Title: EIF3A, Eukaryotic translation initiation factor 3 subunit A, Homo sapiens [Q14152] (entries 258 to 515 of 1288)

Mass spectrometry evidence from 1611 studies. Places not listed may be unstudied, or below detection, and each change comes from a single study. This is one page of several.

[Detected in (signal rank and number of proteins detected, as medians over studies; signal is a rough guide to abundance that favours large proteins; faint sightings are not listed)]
• MelJuSo cells | no. 260 of 5000 (2 studies, 190 to 340)
• regulatory T cells | no. 200 of 3100 (1 study)
• HAP1 cells | no. 310 of 7000 (12 studies, middle half 98 to 360)
• U-87 MG cells | no. 270 of 5200 (4 studies, 160 to 370)
• nasal epithelium ALI culture | no. 240 of 4300 (1 study)
• brain microvascular endothelial cells | no. 260 of 4900 (5 studies, 200 to 1000)
• DU145 cells | no. 290 of 6200 (2 studies, 220 to 360)
• peripheral blood AML blasts | no. 280 of 5500 (1 study)
• AsPC-1 cells | no. 240 of 4000 (3 studies, 170 to 300)
• NCI-H1650 cells | no. 220 of 3300 (1 study)
• Flp-In T-REx 293 cells | no. 350 of 8300 (1 study)
• SK-HEP-1 cells | no. 230 of 3600 (1 study)
• SW620 cells | no. 270 of 5000 (6 studies, 160 to 550)
• PC-3 cells | no. 290 of 5800 (10 studies, middle half 260 to 610)
• hepatic stellate cells | no. 310 of 6400 (1 study)
• iPSC-derived cardiac cells | no. 320 of 6800 (1 study)
• RPE1 cells | no. 220 of 3000 (5 studies, 72 to 350)
• RH36 cells | no. 250 of 4300 (1 study)
• HEK293 Flp-In cells | no. 360 of 8400 (1 study)
• SeAx cells | no. 230 of 3500 (1 study)
• HPB-ALL cells | no. 220 of 3200 (1 study)
• HT-29 cells | no. 330 of 7100 (6 studies, 48 to 940)
• Burkitt lymphoma tumor | no. 270 of 4900 (1 study)
• SUM159PT cells | no. 290 of 5600 (6 studies, 36 to 520)
• SW48 cells | no. 230 of 3400 (1 study)
• iPSC-derived endothelial cells | no. 320 of 6700 (1 study)
• colon cancer cells | no. 310 of 6100 (1 study)
• HUVEC-CS cells | no. 310 of 5900 (1 study)
• PC-3 and PC-3M cells | no. 210 of 2600 (1 study)
• LNCaP cells | no. 280 of 5000 (8 studies, middle half 240 to 360)
• PEER cells | no. 240 of 3400 (1 study)
• internal thoracic artery endothelial cells | no. 220 of 3000 (1 study)
• Ishikawa cells | no. 300 of 5400 (2 studies, 41 to 560)
• RPTEC/TERT1 cells | no. 240 of 3300 (2 studies, 190 to 280)
• bone marrow plasma cells | no. 290 of 4900 (2 studies, 39 to 540)
• hematopoietic stem cells | no. 240 of 3500 (1 study)
• MV4-11 cells | no. 330 of 6300 (6 studies, 86 to 470)
• MO3.13 cells | no. 180 of 2000 (3 studies, 100 to 510)
• SUIT-2.028 cells | no. 180 of 1700 (1 study)
• PANC-1 and stellate cell co-culture | no. 200 of 2200 (1 study)
• 451Lu cells | no. 260 of 4000 (1 study)
• A375 cells | no. 320 of 5600 (16 studies, middle half 180 to 410)
• C-33 A cells | no. 160 of 1400 (1 study)
• C1R cells | no. 200 of 2200 (1 study)
• RD cells | no. 370 of 7700 (2 studies, 170 to 570)
• RMG-1 cells | no. 210 of 2500 (1 study)
• PNT1A cells | no. 310 of 5300 (1 study)
• astrocytes | no. 270 of 4000 (3 studies, 200 to 540)
• bronchial epithelial cells | no. 260 of 3700 (3 studies, 140 to 420)
• organotypic epidermis | no. 350 of 6700 (1 study)
• induced regulatory T cells | no. 250 of 3500 (1 study)
• HEK293 cells | no. 320 of 5400 (53 studies, middle half 170 to 470)
• cholangiocytes | no. 370 of 7500 (1 study)
• HPAF-II cells | no. 220 of 2700 (3 studies, 210 to 270)
• ovarian tumor | no. 370 of 7300 (3 studies, 220 to 880)
• trophoblast stem cells | no. 310 of 5200 (2 studies, 130 to 500)
• EGI-1 cells | no. 330 of 5800 (1 study)
• MIA PaCa-2 cells | no. 310 of 5100 (13 studies, middle half 220 to 530)
• SW480 cells | no. 350 of 6500 (9 studies, middle half 170 to 520)
• C3A cells | no. 260 of 3400 (1 study)
• H441 cells | no. 380 of 7600 (3 studies, 370 to 490)
• umbilical cord blood | no. 210 of 2200 (1 study)
• intestinal epithelial cell monolayers | no. 330 of 5500 (1 study)
• Caco-2 cells | no. 300 of 4500 (7 studies, 190 to 880)
• SCaBER cells | no. 330 of 5400 (1 study)
• MOLM-13 cells | no. 310 of 4800 (4 studies, 42 to 760)
• H4 cells | no. 320 of 5100 (1 study)
• T-ALL cells | no. 310 of 4800 (2 studies, 210 to 410)
• kidney tubulointerstitium | no. 370 of 6800 (1 study)
• CD3+ T cells | no. 250 of 3100 (1 study)
• LN-18 cells | no. 220 of 2300 (1 study)
• BPH1 cells | no. 180 of 1600 (1 study)
• trophectoderm stem cells | no. 250 of 3000 (1 study)
• pancreatic islets | no. 320 of 4700 (3 studies, 150 to 440)
• Mast97 cells | no. 430 of 8700 (1 study)
• OMM2.3 cells | no. 260 of 3300 (1 study)
• low-grade serous ovarian carcinoma cell lines | no. 340 of 5500 (1 study)
• CCRF-CEM cells | no. 280 of 3600 (1 study)
• ECRF24 cells | no. 270 of 3300 (1 study)
• Tig120 fibroblasts | no. 280 of 3500 (1 study)
• H1688 cells | no. 220 of 2200 (1 study)
• hepatocyte-like cells | no. 270 of 3300 (1 study)
• EA.hy926 cells | no. 420 of 7900 (2 studies, 410 to 440)
• limbal epithelial stem cells | no. 300 of 4100 (1 study)
• bone marrow leukemic blasts | no. 220 of 2200 (1 study)
• SK-OV-3 cells | no. 320 of 4400 (4 studies, 160 to 860)
• 786-O cells | no. 190 of 1600 (3 studies, 190 to 280)
• CD4+ T cells | no. 350 of 5200 (4 studies, 63 to 1400)
• RPMI-8226 cells | no. 340 of 4900 (3 studies, 94 to 500)
• MAST109 cells | no. 450 of 8700 (1 study)
• H1299 cells | no. 410 of 7300 (3 studies, 240 to 670)
• ovarian carcinoma | no. 320 of 4400 (1 study)
• MOLT-16 cells | no. 280 of 3400 (1 study)
• ALL-SIL cells | no. 280 of 3300 (1 study)
• dental pulp stem cells | no. 320 of 4400 (1 study)
• mesangial cells | no. 400 of 6800 (1 study)
• conventional CD4+ T cells | no. 270 of 3000 (1 study)
• SW1463 cells | no. 450 of 8600 (1 study)
• tumor | no. 390 of 6200 (1 study)
• patient-derived tumoroids | no. 400 of 6600 (1 study)
• olfactory neuroepithelial cells | no. 270 of 2900 (1 study)
• PL45 cells | no. 240 of 2500 (1 study)
• metastatic pancreatic ductal adenocarcinoma tumor | no. 410 of 7000 (1 study)
• Calu-3 cells (Homo sapiens with Severe acute respiratory syndrome coronavirus 2) | no. 430 of 7400 (4 studies, 80 to 640)
• glioma stem cells | no. 420 of 7000 (3 studies, 330 to 450)
• meibomian gland carcinoma cells | no. 300 of 3800 (1 study)
• peripheral blood leukocytes | no. 320 of 4100 (1 study)
• exocrine pancreas parenchyma | no. 250 of 2500 (1 study)
• medulloblastoma | no. 440 of 7700 (2 studies, 410 to 470)
• LOUCY cells | no. 300 of 3600 (1 study)
• pluripotent stem cells | no. 380 of 5600 (1 study)
• Calu-3 cells | no. 440 of 7400 (2 studies, 350 to 520)
• P12-ICHIKAWA cells | no. 290 of 3300 (1 study)
• AC16 cells | no. 410 of 6500 (2 studies, 320 to 490)
• pancreatic stroma | no. 230 of 2000 (1 study)
• HPDE cells | no. 260 of 2500 (1 study)
• AML blasts | no. 380 of 5800 (2 studies, 250 to 520)
• 2102Ep cells | no. 290 of 3200 (1 study)
• lymphoma cell lines | no. 490 of 9100 (1 study)
• QBI-293 cells | no. 420 of 7000 (1 study)
• BJ fibroblasts | no. 250 of 2500 (1 study)
• craniopharyngioma | no. 310 of 3600 (1 study)
• endothelial cells | no. 260 of 2700 (2 studies, 58 to 470)
• HPAC cells | no. 250 of 2400 (3 studies, 200 to 390)
• SK-N-SH cells (Homo sapiens with West Nile virus) | no. 290 of 3200 (1 study)
• LS174T cells | no. 350 of 4700 (2 studies, 180 to 520)
• SK-N-SH cells | no. 300 of 3300 (1 study)
• melanoma | no. 440 of 7300 (3 studies, 220 to 1200)
• SUIT-2 cells | no. 250 of 2300 (2 studies, 220 to 270)
• LN-229 cells | no. 230 of 2000 (2 studies, 170 to 290)
• HFF cells infected with parasites (Toxoplasma gondii with Homo sapiens) | no. 330 of 4000 (1 study)
• iPSC-derived podocytes | no. 300 of 3400 (1 study)
• trophectoderm-like cells | no. 480 of 8600 (1 study)
• A375R cells | no. 390 of 5600 (1 study)
• SH-SY5Y cells | no. 440 of 7100 (16 studies, middle half 150 to 680)
• neural stem cell spheroids | no. 270 of 2600 (1 study)
• iPSC-derived neurons | no. 430 of 6800 (6 studies, 98 to 1500)
• NLF cells | no. 320 of 3600 (1 study)
• KCNR cells | no. 500 of 8700 (1 study)
• SK-N-SH cells (Homo sapiens with Japanese encephalitis virus) | no. 300 of 3200 (1 study)
• H226 cells | no. 300 of 3100 (1 study)
• MKL-1 cells (Homo sapiens with Merkel cell polyomavirus) | no. 340 of 3900 (1 study)
• medulloblastoma tumor | no. 490 of 8300 (1 study)
• HSB-2 cells | no. 310 of 3300 (1 study)
• SK-MEL-239 cells | no. 370 of 4700 (1 study)
• Hs 766T cells | no. 270 of 2400 (2 studies, 250 to 280)
• imBMEP-A cells | no. 320 of 3500 (1 study)
• BT-474 cells | no. 420 of 5800 (4 studies, 93 to 770)
• MM.1S cells | no. 410 of 5600 (8 studies, middle half 150 to 500)
• Jurkat cells | no. 410 of 5600 (19 studies, middle half 260 to 500)
• 22Rv1 cells | no. 390 of 5100 (9 studies, middle half 200 to 640)
• hESC-derived organoids | no. 460 of 7200 (1 study)
• CA1 region of hippocampus | no. 400 of 5300 (1 study)
• LM3 cells | no. 400 of 5300 (1 study)
• iPSC-derived cardiomyocyte differentiation culture | no. 360 of 4400 (1 study)
• MNT-1 cells | no. 420 of 5800 (2 studies, 190 to 650)
• umbilical vein endothelial cells | no. 360 of 4100 (6 studies, 170 to 920)
• low-density neutrophils | no. 320 of 3200 (1 study)
• KM12C cells | no. 460 of 6800 (1 study)
• WaGa cells (Homo sapiens with Merkel cell polyomavirus) | no. 360 of 4200 (1 study)
• HaCaT cells | no. 280 of 2500 (9 studies, middle half 160 to 410)
• MCF7 cells | no. 360 of 4200 (36 studies, middle half 230 to 560)
• THP-1 cells | no. 370 of 4400 (20 studies, middle half 250 to 450)
• thymus | no. 310 of 3100 (1 study)
• MDA-MB-435 cells | no. 250 of 2000 (1 study)
• pluripotent stem cell-derived neurons | no. 360 of 4100 (1 study)
• A2780 cells | no. 440 of 6100 (4 studies, 320 to 560)
• podocytes | no. 290 of 2700 (2 studies, 130 to 450)
• HT-1080 cells | no. 400 of 5000 (5 studies, 64 to 610)
• UMRC-2 cells | no. 280 of 2400 (1 study)
• KARPAS-45 cells | no. 330 of 3400 (1 study)
• foreskin fibroblasts | no. 310 of 3000 (3 studies, 79 to 560)
• ACH-3P cells | no. 290 of 2600 (1 study)
• cultured adipocytes | no. 450 of 6000 (1 study)
• H292 cells | no. 240 of 1700 (1 study)
• NBL-S cells | no. 360 of 3900 (1 study)
• HEK293T cells (Homo sapiens with Severe acute respiratory syndrome coronavirus 2) | no. 420 of 5200 (1 study)
• ARPE-19 cells | no. 480 of 6600 (2 studies, 150 to 800)
• THP-1 cells (Homo sapiens with Mycobacterium marinum) | no. 330 of 3100 (1 study)
• T cells | no. 360 of 3700 (7 studies, 120 to 1100)
• pancreas | no. 350 of 3600 (6 studies, 230 to 700)
• prefrontal cortex | no. 550 of 8500 (1 study)
• pelvis bone marrow | no. 440 of 5500 (1 study)
• PeTa cells | no. 360 of 3700 (1 study)
• OE33 cells | no. 410 of 4600 (2 studies, 57 to 760)
• skin-derived mast cells | no. 380 of 4100 (1 study)
• HMC3 cells | no. 540 of 8100 (2 studies, 150 to 930)
• T24 cells | no. 400 of 4400 (4 studies, 65 to 940)
• OVCAR-8 cells | no. 470 of 6000 (3 studies, 93 to 660)
• ABC-1 cells | no. 350 of 3300 (1 study)
• AML cells | no. 460 of 5800 (4 studies, 130 to 1500)
• prostate tumor orthograft (Homo sapiens with Mus musculus) | no. 330 of 3000 (1 study)
• HFF-1 cells | no. 420 of 4700 (4 studies, 200 to 470)
• pancreatic cancer cells | no. 480 of 6300 (3 studies, 270 to 730)
• T47D cells | no. 400 of 4300 (8 studies, middle half 100 to 620)
• SGBS preadipocytes | no. 310 of 2600 (1 study)
• Capan-2 cells | no. 300 of 2400 (3 studies, 290 to 400)
• NCI-H292 cells | no. 280 of 2000 (1 study)
• MKN cells | no. 290 of 2200 (1 study)
• telencephalic organoids | no. 480 of 5900 (1 study)
• midbrain organoids | no. 410 of 4400 (2 studies, 130 to 700)
• cortical organoids | no. 430 of 4800 (5 studies, 100 to 560)
• bone marrow stromal cells | no. 330 of 2800 (2 studies, 280 to 390)
• ES-2 cells | no. 440 of 4800 (1 study)
• HepG2 cells | no. 490 of 6000 (20 studies, middle half 270 to 640)
• aortic endothelial cells | no. 500 of 6100 (2 studies, 230 to 770)
• HL-60 cells | no. 440 of 4600 (6 studies, 110 to 1200)
• NCI-H2030 cells | no. 480 of 5600 (2 studies, 240 to 720)
• hTERT-BJ-5ta fibroblasts | no. 310 of 2300 (1 study)
• KM12SM cells | no. 530 of 6700 (1 study)
• lung tumor | no. 440 of 4700 (5 studies, 270 to 720)
• NT2 cells | no. 500 of 6100 (2 studies, 500 to 510)
• DAOY cells | no. 500 of 5900 (2 studies, 460 to 540)
• HCA2 fibroblasts | no. 290 of 2000 (1 study)
• double-positive cells | no. 490 of 5800 (1 study)
• fibroblasts | no. 490 of 5700 (6 studies, 34 to 840)
• coronary artery smooth muscle cells | no. 390 of 3600 (2 studies, 380 to 400)
• pelvis | no. 480 of 5400 (1 study)
• MEG-01 cells | no. 570 of 7300 (2 studies, 400 to 730)
• chorionic villi | no. 220 of 1100 (2 studies, 44 to 400)
• CFPAC-1 cells | no. 310 of 2200 (2 studies, 290 to 330)
• H1792 cells | no. 360 of 2900 (1 study)
• HFE cells | no. 270 of 1700 (1 study)
• keratinocytes | no. 430 of 4100 (6 studies, 91 to 650)
• Huh7 cells | no. 540 of 6500 (14 studies, middle half 220 to 680)
• dermal fibroblasts | no. 490 of 5300 (10 studies, middle half 360 to 740)
• intermediate monocytes | no. 430 of 4100 (1 study)
• BT40 cells | no. 460 of 4600 (1 study)
• neurons | no. 510 of 5800 (1 study)
• Caki-1 cells | no. 320 of 2200 (3 studies, 200 to 470)
• hCMEC/D3 cells | no. 500 of 5500 (2 studies, 120 to 890)
• AMO-1 cells | no. 430 of 3900 (2 studies, 110 to 740)
• OMM2.5 cells | no. 400 of 3400 (1 study)
• BT-20 cells | no. 530 of 6000 (2 studies, 210 to 850)
• HMy2.C1R cells | no. 600 of 7700 (1 study)
• A549-ACE2 cells (Homo sapiens with Severe acute respiratory syndrome-related coronavirus) | no. 520 of 5700 (1 study)
• K562 cells | no. 530 of 5900 (24 studies, middle half 340 to 640)
• epithelial cells | no. 370 of 2900 (1 study)
• induced hepatocytes | no. 530 of 5900 (1 study)
• HUVEC | no. 540 of 6000 (7 studies, 200 to 830)
• VCaP cells | no. 550 of 6300 (2 studies, 250 to 840)
• head and neck squamous cell carcinoma tumor | no. 670 of 9200 (1 study)
• OCI cells | no. 380 of 2900 (1 study)
• HFF-1 cells (Homo sapiens with Monkeypox virus) | no. 390 of 3000 (1 study)
• NCI-H23 cells | no. 520 of 5400 (2 studies, 300 to 750)
• CHLA-266 cells | no. 370 of 2700 (1 study)
• OPM-2 cells | no. 640 of 8100 (1 study)
• right atrium | no. 520 of 5200 (2 studies, 250 to 800)
• CD8+ T cells | no. 350 of 2400 (4 studies, 310 to 920)
• lung microvascular endothelial cells | no. 490 of 4600 (1 study)
• monocyte-derived dendritic cells | no. 330 of 2100 (1 study)
• glioblastoma stem cells | no. 390 of 2900 (2 studies, 170 to 610)
• KGN cells | no. 460 of 4100 (3 studies, 330 to 870)
• perirhinal cortex | no. 510 of 4900 (1 study)
• brainstem organoids | no. 400 of 3000 (1 study)
• VL-17A cells | no. 570 of 6100 (1 study)
• ascending colon | no. 350 of 2300 (1 study)
• premotor cortex | no. 450 of 3700 (1 study)